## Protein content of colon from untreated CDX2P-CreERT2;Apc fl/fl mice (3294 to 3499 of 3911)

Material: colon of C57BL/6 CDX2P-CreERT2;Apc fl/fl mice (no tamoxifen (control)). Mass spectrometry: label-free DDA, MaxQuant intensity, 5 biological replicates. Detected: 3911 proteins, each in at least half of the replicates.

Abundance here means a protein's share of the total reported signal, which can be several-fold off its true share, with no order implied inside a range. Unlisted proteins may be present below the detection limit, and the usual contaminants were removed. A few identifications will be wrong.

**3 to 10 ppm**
• Ap1m1
• App
• Atrx
• Bcar1
• Casp2
• Ccdc51
• Cdc73
• Cdk4
• Cdkn1b
• Cib1
• Cog6
• Cpt1b
• Dab2
• Dcaf8
• Dhx29
• Dym
• Eif1a
• Fundc2
• Grb7
• Ifit3
• Impa2
• Ints5
• Lyplal1
• Man1b1
• Minpp1
• Mrpl23
• Mrpl27
• Nop10
• Nup54
• Pcyox1l
• Pecr
• Pes1
• Pkp1
• Pola2
• Ppig
• Pqbp1
• Prrc2a
• Ptk7
• Pym1
• Rabggta
• Slc25a22
• Slc2a4
• Slc66a3
• Smndc1
• Srek1
• Stk25
• Tigar
• Triobp
• Trip12
• Trmt1l
• Txnrd2
• Uhrf1
• Virma
• Znfx1

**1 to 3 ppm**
• Aaas
• Acsl4
• Adnp
• Aebp1
• Anapc1
• Anapc5
• Ano6
• Apobec2
• Arhgap12
• Cacna2d1
• Ccnk
• Chlsn
• Ciao1
• Cog3
• Commd9
• Cox15
• Crocc2
• Cyria
• Dennd10
• Dhx32
• Dis3
• Dlg3
• Dop1b
• Drap1
• Ebna1bp2
• Elp2
• Exoc7
• Exoc8
• Exosc5
• Exosc7
• Faf1
• Fahd2a
• Fam177a1
• Fkbp10
• Fkbp9
• Fnbp1
• Fndc3a
• Fntb
• Gbp5
• Gcc2
• Gemin5
• Gphn
• Gtf2i
• H2-Q8
• Hook1
• Hook3
• Hsdl1
• Ifi204
• Ints4
• Ipo11
• Lars2
• Lrrc1
• Lsr
• Ly6c1/Ly6c2
• Lyar
• Lyve1
• Lyz1
• Lzic
• Map1s
• Map4k4/Mink1/Tnik
• Mapk9
• Marcksl1
• Mboat7
• Mcat
• Meak7
• Mmp9
• Mrpl37
• Mrpl51
• Mrps15
• Mrps25
• Mrps33
• Mthfs
• Mtx1
• Myh3
• Naaa
• Ncapd3
• Ncbp2
• Nectin2
• Nipbl
• Nop14
• Nop9
• Nos2
• Ntmt1
• Nup210
• Nxpe4
• P01750 Ig heavy chain V region 102
• P18526 Ig heavy chain V region 345
• Panx1
• Parp12
• Pdcd11
• Pde2a
• Pex14
• Phldb1
• Pi4ka
• Pigu
• Pik3c2a
• Plekha2
• Plxna4/Plxna1
• Ppip5k1
• Ppm1h
• Prodh
• Ptpn9
• Pum3
• Pus7
• Pygl
• Rab3gap2
• Rad50
• Rdh12
• Rfc3
• Rmdn3
• Rnaseh2c
• Ryr1
• Selenoo
• Sf3b5
• Sgsm3
• Shoc2
• Slc30a1
• Slc33a1
• Slc44a2
• Slc9a3
• Slco2a1
• Smyd1
• Spg7
• St3gal4
• St3gal6
• Tgm4
• Thnsl2
• Thoc5
• Thoc6
• Tifa
• Tjp3
• Tns3
• Tor2a
• Trappc11
• Trappc6b
• Tspan31
• Tubb4a
• Ube2l6
• Ube3c
• Ubp1
• Ubxn6
• Vat1l
• Vipas39
• Vps53
• Washc4
• Wdr12
• Wdr18
• Wdr3
• Zc3h4
• Zfr
• Zpr1
• Zzef1